## DNA-directed RNA polymerase I subunit RPA49 (RPA49), Saccharomyces cerevisiae

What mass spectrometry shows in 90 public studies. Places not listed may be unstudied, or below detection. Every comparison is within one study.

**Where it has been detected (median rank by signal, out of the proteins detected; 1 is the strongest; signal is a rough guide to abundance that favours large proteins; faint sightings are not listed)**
- cultured cells: no. 780 of 3100 (78 studies, middle half 660 to 1100)
- colonies: no. 1700 of 2500 (1 study)

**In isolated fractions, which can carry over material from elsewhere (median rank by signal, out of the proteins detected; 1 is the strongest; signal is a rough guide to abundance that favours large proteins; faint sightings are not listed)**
- cultured cells, chromatin: no. 140 of 4300 (2 studies, 86 to 190)
- cultured cells, crude membranes: no. 250 of 3500 (1 study)
- cultured cells, 78,000 g pellet: no. 240 of 2800 (1 study)
- cultured cells, ER membranes, Rtn1 immunoisolation: no. 180 of 1600 (1 study)
- cultured cells, 24,000 g pellet: no. 280 of 3400 (1 study)
- cultured cells, nucleus: no. 320 of 3400 (2 studies, 290 to 340)
- cultured cells, pellet fraction (high molecular weight complexes): no. 160 of 830 (1 study)
- cultured cells, insoluble fraction: no. 360 of 3000 (2 studies, 270 to 440)
- cultured cells, 12,000 g pellet: no. 390 of 3600 (1 study)
- cultured cells, soluble fraction: no. 450 of 2700 (1 study)
- cultured cells, 6,000 g pellet: no. 590 of 4000 (1 study)
- cultured cells, cytosol: no. 720 of 2600 (1 study)
- cultured cells, 1,000 g pellet: no. 950 of 3900 (1 study)
- cultured cells, 3,000 g pellet: no. 1100 of 3900 (1 study)

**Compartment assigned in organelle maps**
- nucleus: yeast cells

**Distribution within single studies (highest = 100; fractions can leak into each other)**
- fractions of cultured cells: ER membranes, Rtn1 immunoisolation 100, crude membranes 39, whole 22, carbonate-washed membranes 11
- fractions of cultured cells: 78,000 g pellet 100, 24,000 g pellet 86, 12,000 g pellet 65, 6,000 g pellet 49, down to 3,000 g pellet 25

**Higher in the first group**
- 0.45 mM H2O2 (15 min) vs untreated, monosome fraction, in sucrose gradient fractions of formaldehyde-crosslinked cytoplasmic extracts from Saccharomyces cerevisiae BY4741 cells: 3.1-fold (n=4)
- 10 mM 3-AT (15 min) vs untreated, monosome fraction, in sucrose gradient fractions of formaldehyde-crosslinked cytoplasmic extracts from Saccharomyces cerevisiae BY4741 cells: 3.5-fold (n=4)
- 2 h recovery vs YPE growth, wild type, in Saccharomyces cerevisiae cells: 1.8-fold (n=3)

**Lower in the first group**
- tunicamycin (4 h) vs untreated, in wild-type Saccharomyces cerevisiae cells grown in SCD medium: 2-fold (n=4)
- tunicamycin (4 h) vs untreated, in rpn4 deletion cells, in wild-type Saccharomyces cerevisiae cells grown in SCD medium: 1.9-fold (n=4)
- 46 °C for 30 min vs 25 °C, in soluble fraction of Saccharomyces cerevisiae cultures: 4.8-fold (n=3)
- NatB catalytic subunit (naa20) knockout vs wild type, both in synthetic complete medium at 30 °C, in BY4741 yeast cells: 2.6-fold (n=4)
- ups1Δ vs wild type, in Saccharomyces cerevisiae cells grown in synthetic complete glucose medium: 1.5-fold (n=4)
- Zeocin vs untreated, in wild-type cells, in chromatin fraction of alpha-factor G1-arrested Saccharomyces cerevisiae cells: 2.5-fold (n=3)
- 37 °C for 60 min vs 25 °C, Hsf1-depleted Msn2/4-deleted cells, in Saccharomyces cerevisiae cells: 1.7-fold (n=3)
- Hsf1 depletion with Msn2/Msn4 deletion vs wild type, at 37 °C for 60 min, in Saccharomyces cerevisiae cells: 1.7-fold (n=3)
- desiccated and rehydrated soluble fraction vs total lysate, in clarified lysate of Saccharomyces cerevisiae BY4742 cells from log-phase culture: 2.5-fold (n=3)
- 2 ug/ml tunicamycin (3 h) vs untreated, in whole-cell homogenate of Saccharomyces cerevisiae (strain SSY122) cells grown in SCD medium: 1.8-fold (n=3)
- ethanol vs glucose as carbon source, wild type, in Saccharomyces cerevisiae cells: 2.4-fold (n=4)

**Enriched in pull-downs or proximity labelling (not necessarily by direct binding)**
- Dhh1-TAP pull-down vs total extract, in TAP-tag purifications from Saccharomyces cerevisiae cells vs total protein extract of Saccharomyces cerevisiae cells: 8.7-fold (n=3)
- eIF2A-TAP pull-down vs total lysate input, in Saccharomyces cerevisiae eIF2A-TAP strain with catalytic-dead Xrn1 (D206A), grown in YPGlu medium: 2.1-fold (n=6)
- Myc-tagged N-terminal deletion Stm1 pull-down vs control pull-down, in anti-Myc pull-downs from Saccharomyces cerevisiae cells: quantified only in Stm1 deltaN (n=3)

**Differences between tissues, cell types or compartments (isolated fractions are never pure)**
- pellet vs supernatant fraction, unstressed, in high-speed sedimentation fractions of cross-linked lysate of Saccharomyces cerevisiae cells expressing Myc-tagged Tpk3: 13-fold higher (n=3)
- Elo3-isolated ER membranes vs whole cell lysate, in Saccharomyces cerevisiae cells expressing Elo3 bait grown in SCD complete medium: 1.6-fold lower (n=3)
- Rtn1-isolated ER membranes vs whole cell lysate, in Saccharomyces cerevisiae cells expressing Rtn1 bait grown in SCD complete medium: 1.5-fold lower (n=3)

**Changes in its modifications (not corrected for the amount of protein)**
- S117 phosphorylation (Q01080): nitrogen starvation vs exponential growth, wild type, in Saccharomyces cerevisiae wild-type cells grown in synthetic dextrose complete medium: 2-fold lower (n=6)